== Proteome of the human NCI-H69 small cell lung cancer line (1 to 244 of 6847) ==

NCI-H69 is a catalogue small cell lung cancer line with classic neuroendocrine features. It served as a reference cell line in the study, and whole-cell proteins were measured by TMT mass spectrometry.

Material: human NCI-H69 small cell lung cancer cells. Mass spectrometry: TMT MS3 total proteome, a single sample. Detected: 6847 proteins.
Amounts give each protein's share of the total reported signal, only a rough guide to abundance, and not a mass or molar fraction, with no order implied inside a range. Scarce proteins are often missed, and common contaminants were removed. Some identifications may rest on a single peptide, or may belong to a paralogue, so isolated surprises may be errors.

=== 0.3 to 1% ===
Symbol,Description
HSP90AA1,Heat shock protein HSP 90-alpha

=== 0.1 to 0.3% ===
Symbol,Name
ACLY,ATP-citrate synthase
AFG3L2,Mitochondrial inner membrane m-AAA protease component AFG3L2
AGR2,Anterior gradient protein 2 homolog
ALDH1A1,Aldehyde dehydrogenase 1A1
ALDOA,Fructose-bisphosphate aldolase A
ATP2A2,Sarcoplasmic/endoplasmic reticulum calcium ATPase 2
CALB1,Calbindin
DPYSL3,Dihydropyrimidinase-related protein 3
DSP,Desmoplakin
DST,Dystonin
EEF1A2,Elongation factor 1-alpha 2
ETF1,Eukaryotic peptide chain release factor subunit 1
FLNB,Filamin-B
GAPDH,Glyceraldehyde-3-phosphate dehydrogenase
GPI,Glucose-6-phosphate isomerase
HNRNPAB,Heterogeneous nuclear ribonucleoprotein A/B
HNRNPUL1,Heterogeneous nuclear ribonucleoprotein U-like protein 1
HSD17B13,17-beta-hydroxysteroid dehydrogenase 13
HSP90B1,Endoplasmin
HSPA8,Heat shock cognate 71 kDa protein
IPO8,Importin-8
KRT19,"Keratin, type I cytoskeletal 19"
KRT8,"Keratin, type II cytoskeletal 8"
LARS1,"Leucine--tRNA ligase, cytoplasmic"
LDHA,L-lactate dehydrogenase A chain
LMNB1,Lamin-B1
LRPPRC,"Leucine-rich PPR motif-containing protein, mitochondrial"
MAP1B,Microtubule-associated protein 1B
MTHFD1,"C-1-tetrahydrofolate synthase, cytoplasmic"
MYO6,Unconventional myosin-VI
NAPG,Gamma-soluble NSF attachment protein
NNT,"NAD(P) transhydrogenase, mitochondrial"
NPEPPS,Puromycin-sensitive aminopeptidase
NPM1,Nucleophosmin
PA2G4,Proliferation-associated protein 2G4
PARP1,Poly [ADP-ribose] polymerase 1
PGK1,Phosphoglycerate kinase 1
PSIP1,PC4 and SFRS1-interacting protein
RRM1,Ribonucleoside-diphosphate reductase large subunit
SFN,14-3-3 protein sigma
SMC2,Structural maintenance of chromosomes protein 2
SMC3,Structural maintenance of chromosomes protein 3
SMCHD1,Structural maintenance of chromosomes flexible hinge domain-containing protein 1
STIP1,Stress-induced-phosphoprotein 1
TRAP1,"Heat shock protein 75 kDa, mitochondrial"
TUFM,"Elongation factor Tu, mitochondrial"
VAPA,Vesicle-associated membrane protein-associated protein A
WARS1,"Tryptophan--tRNA ligase, cytoplasmic"

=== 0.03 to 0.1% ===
Gene,Protein
ABCF1,ATP-binding cassette sub-family F member 1
ACO2,"Aconitate hydratase, mitochondrial"
ACTN4,Alpha-actinin-4
AGR3,Anterior gradient protein 3
ALDH7A1,Alpha-aminoadipic semialdehyde dehydrogenase
ANXA2,Annexin A2
AP2B1,AP-2 complex subunit beta
ARCN1,Coatomer subunit delta
ARHGEF2,Rho guanine nucleotide exchange factor 2
ASH2L,Set1/Ash2 histone methyltransferase complex subunit ASH2
ASNS,Asparagine synthetase [glutamine-hydrolyzing]
ATP1A3,Sodium/potassium-transporting ATPase subunit alpha-3
ATP5F1B,"ATP synthase F(1) complex subunit beta, mitochondrial"
BAZ1B,Tyrosine-protein kinase BAZ1B
BLMH,Bleomycin hydrolase
CANX,Calnexin
CAPRIN1,Caprin-1
CCT3,T-complex protein 1 subunit gamma
CCT5,T-complex protein 1 subunit epsilon
CCT6A,T-complex protein 1 subunit zeta
CD2AP,CD2-associated protein
CENPF,Centromere protein F
CFL1,Cofilin-1
CHORDC1,Cysteine and histidine-rich domain-containing protein 1
CKAP5,Cytoskeleton-associated protein 5
CLTC,Clathrin heavy chain 1
CMBL,Carboxymethylenebutenolidase homolog
CNOT1,CCR4-NOT transcription complex subunit 1
CORO1C,Coronin-1C
CPLX2,Complexin-2
CRMP1,Dihydropyrimidinase-related protein 1
CUL4B,Cullin-4B
DDB1,DNA damage-binding protein 1
DDX17,Probable ATP-dependent RNA helicase DDX17
DDX21,Nucleolar RNA helicase 2
DDX23,Probable ATP-dependent RNA helicase DDX23
DDX24,ATP-dependent RNA helicase DDX24
DHRS7,Dehydrogenase/reductase SDR family member 7
DHX9,ATP-dependent RNA helicase A
DIAPH1,Protein diaphanous homolog 1
DLAT,"Dihydrolipoyllysine-residue acetyltransferase component of pyruvate dehydrogenase complex, mitochondrial"
DNAJC3,DnaJ homolog subfamily C member 3
DNM2,Dynamin-2
DNMT1,DNA (cytosine-5)-methyltransferase 1
EEF1D,Elongation factor 1-delta
EEF2,Elongation factor 2
EIF2S1,Eukaryotic translation initiation factor 2 subunit 1
EIF2S2,Eukaryotic translation initiation factor 2 subunit 2
EIF2S3,Eukaryotic translation initiation factor 2 subunit 3
EIF3A,Eukaryotic translation initiation factor 3 subunit A
EIF3B,Eukaryotic translation initiation factor 3 subunit B
EIF4B,Eukaryotic translation initiation factor 4B
ELAVL4,ELAV-like protein 4
ENO1,Alpha-enolase
EPB41L3,Band 4.1-like protein 3
EPRS1,Bifunctional glutamate/proline--tRNA ligase
FDPS,Farnesyl pyrophosphate synthase
FEN1,Flap endonuclease 1
FH,"Fumarate hydratase, mitochondrial"
FKBP3,Peptidyl-prolyl cis-trans isomerase FKBP3
GAPVD1,GTPase-activating protein and VPS9 domain-containing protein 1
GART,Trifunctional purine biosynthetic protein adenosine-3
GCN1,Stalled ribosome sensor GCN1
GGCT,Gamma-glutamylcyclotransferase
GLOD4,Glyoxalase domain-containing protein 4
GOT1,"Aspartate aminotransferase, cytoplasmic"
GPRIN1,G protein-regulated inducer of neurite outgrowth 1
H1-3,Histone H1.3
H2AX,Histone H2AX
H2BC1,Histone H2B type 1-A
H3C1,Histone H3.1
HEXB,Beta-hexosaminidase subunit beta
HNRNPA1,Heterogeneous nuclear ribonucleoprotein A1
HNRNPA3,Heterogeneous nuclear ribonucleoprotein A3
HNRNPC,Heterogeneous nuclear ribonucleoproteins C1/C2
HNRNPK,Heterogeneous nuclear ribonucleoprotein K
HNRNPU,Heterogeneous nuclear ribonucleoprotein U
HNRNPUL2,Heterogeneous nuclear ribonucleoprotein U-like protein 2
HSP90AB1,Heat shock protein HSP 90-beta
HSPA1B,Heat shock 70 kDa protein 1B
HSPA9,"Stress-70 protein, mitochondrial"
HSPD1,"60 kDa heat shock protein, mitochondrial"
HTATSF1,17S U2 SnRNP complex component HTATSF1
HYOU1,Hypoxia up-regulated protein 1
IDH2,"Isocitrate dehydrogenase [NADP], mitochondrial"
ILF3,Interleukin enhancer-binding factor 3
IPO5,Importin-5
IQGAP1,Ras GTPase-activating-like protein IQGAP1
KHSRP,Far upstream element-binding protein 2
KPNA2,Importin subunit alpha-1
KPNB1,Importin subunit beta-1
KTN1,Kinectin
LMNB2,Lamin-B2
LONP1,"Lon protease homolog, mitochondrial"
LTA4H,Leukotriene A-4 hydrolase
MACROH2A1,Core histone macro-H2A.1
MAP7,Ensconsin
MCM3,DNA replication licensing factor MCM3
MCM4,DNA replication licensing factor MCM4
MCM5,DNA replication licensing factor MCM5
MCM6,DNA replication licensing factor MCM6
MCM7,DNA replication licensing factor MCM7
MDH2,"Malate dehydrogenase, mitochondrial"
MDN1,Midasin
ME2,"NAD-dependent malic enzyme, mitochondrial"
MKI67,Proliferation marker protein Ki-67
MTA2,Metastasis-associated protein MTA2
MYH9,Myosin-9
NAA15,"N-alpha-acetyltransferase 15, NatA auxiliary subunit"
NAP1L4,Nucleosome assembly protein 1-like 4
NAV1,Neuron navigator 1
NCAM1,Neural cell adhesion molecule 1
NCAM2,Neural cell adhesion molecule 2
NME2,Nucleoside diphosphate kinase B
NOLC1,Nucleolar and coiled-body phosphoprotein 1
NUDC,Nuclear migration protein nudC
NUP50,Nuclear pore complex protein Nup50
OCIAD2,OCIA domain-containing protein 2
OPA1,"Dynamin-like GTPase OPA1, mitochondrial"
PABPC1,Polyadenylate-binding protein 1
PAICS,Bifunctional phosphoribosylaminoimidazole carboxylase/phosphoribosylaminoimidazole succinocarboxamide synthetase
PCK2,"Phosphoenolpyruvate carboxykinase [GTP], mitochondrial"
PDIA3,Protein disulfide-isomerase A3
PDLIM1,PDZ and LIM domain protein 1
PHIP,PH-interacting protein
PLS3,Plastin-3
PNP,Purine nucleoside phosphorylase
PPAT,Amidophosphoribosyltransferase
PPIA,Peptidyl-prolyl cis-trans isomerase A
PPP2R1A,Serine/threonine-protein phosphatase 2A 65 kDa regulatory subunit A alpha isoform
PPP2R5D,Serine/threonine-protein phosphatase 2A 56 kDa regulatory subunit delta isoform
PPP6R3,Serine/threonine-protein phosphatase 6 regulatory subunit 3
PRDX1,Peroxiredoxin-1
PRKAR1A,cAMP-dependent protein kinase type I-alpha regulatory subunit
PRKDC,DNA-dependent protein kinase catalytic subunit
PRMT1,Protein arginine N-methyltransferase 1
PRPF8,Pre-mRNA-processing-splicing factor 8
PRRC2C,Protein PRRC2C
PTMS,Parathymosin
RAB3C,Ras-related protein Rab-3C
RACK1,Small ribosomal subunit protein RACK1
RANBP2,E3 SUMO-protein ligase RanBP2
RANGAP1,Ran GTPase-activating protein 1
RBM14,RNA-binding protein 14
RPL23A,Large ribosomal subunit protein uL23
RPL3,Large ribosomal subunit protein uL3
RPLP0,Large ribosomal subunit protein uL10
SAFB2,Scaffold attachment factor B2
SART3,"Spliceosome associated factor 3, U4/U6 recycling protein"
SCGN,Secretagogin
SEC16A,Protein transport protein Sec16A
SF3B2,Splicing factor 3B subunit 2
SFPQ,"Splicing factor, proline- and glutamine-rich"
SH3GLB2,Endophilin-B2
SHMT2,"Serine hydroxymethyltransferase, mitochondrial"
SLC25A3,Solute carrier family 25 member 3
SMARCA4,SWI/SNF-related matrix-associated actin-dependent regulator of chromatin subfamily A member 4
SMARCA5,SWI/SNF-related matrix-associated actin-dependent regulator of chromatin subfamily A member 5
SMC1A,Structural maintenance of chromosomes protein 1A
SMC4,Structural maintenance of chromosomes protein 4
SNCA,Alpha-synuclein
SNRNP200,U5 small nuclear ribonucleoprotein 200 kDa helicase
SPTBN2,"Spectrin beta chain, non-erythrocytic 2"
SRPK1,SRSF protein kinase 1
SSRP1,FACT complex subunit SSRP1
ST13,Hsc70-interacting protein
STAT3,Signal transducer and activator of transcription 3
SUPT16H,FACT complex subunit SPT16
SYNCRIP,Heterogeneous nuclear ribonucleoprotein Q
SYNE2,Nesprin-2
SYT1,Synaptotagmin-1
TAGLN2,Transgelin-2
TALDO1,Transaldolase
TFRC,Transferrin receptor protein 1
TOP1,DNA topoisomerase 1
TOP2A,DNA topoisomerase 2-alpha
TOP2B,DNA topoisomerase 2-beta
TPD52L1,Tumor protein D53
TPP2,Tripeptidyl-peptidase 2
TPR,Nucleoprotein TPR
TPX2,Targeting protein for Xklp2
TUBA1A,Tubulin alpha-1A chain
TUBB3,Tubulin beta-3 chain
TXNRD1,"Thioredoxin reductase 1, cytoplasmic"
UQCRC1,"Cytochrome b-c1 complex subunit 1, mitochondrial"
UQCRFS1,"Cytochrome b-c1 complex subunit Rieske, mitochondrial"
USP7,Ubiquitin carboxyl-terminal hydrolase 7
USP9X,Ubiquitin carboxyl-terminal hydrolase 9X
VARS1,Valine--tRNA ligase
VCP,Transitional endoplasmic reticulum ATPase
XPO1,Exportin-1
XRCC5,X-ray repair cross-complementing protein 5
XRCC6,X-ray repair cross-complementing protein 6
YARS1,"Tyrosine--tRNA ligase, cytoplasmic"
YWHAZ,14-3-3 protein zeta/delta

The secretory ER protein AGR2 and the calcium-binding protein calbindin rank high, along with the epithelial keratins 8 and 19, desmoplakin and 14-3-3 sigma. Enzymes of glycolysis and nucleotide synthesis, such as LDHA, ALDOA, MTHFD1 and RRM1, reflect a fast-growing tumour line. Values are each protein's share of the total measured signal, not absolute amounts.